Arabidopsis thaliana At4g24290 (MACPF domain-containing protein At4g24290) [Q9STW5]

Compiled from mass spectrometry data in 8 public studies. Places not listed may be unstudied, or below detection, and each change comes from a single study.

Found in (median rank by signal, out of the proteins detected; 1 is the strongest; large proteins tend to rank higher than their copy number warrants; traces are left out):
- root [no. 2700 of 7100 (4 studies, 2200 to 4200)]
- seedling [no. 3500 of 6100 (2 studies, 2600 to 4500)]
- seed [no. 4300 of 7800 (1 study)]

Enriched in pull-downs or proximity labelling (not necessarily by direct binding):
- anti-GFP pull-downs from leaves of adult Arabidopsis thaliana plants inoculated with Pseudomonas syringae pv. tomato DC3000 (HopZ1a) | YFP-RH3 pull-down vs untransformed control, Pst DC3000 (HopZ1a) inoculated | quantified only in RH3 HopZ1a (n=3)
- streptavidin pull-downs from roots of Arabidopsis thaliana seedlings fed biotin | CASP1-TurboID vs cytosolic TurboID | 13x (n=3)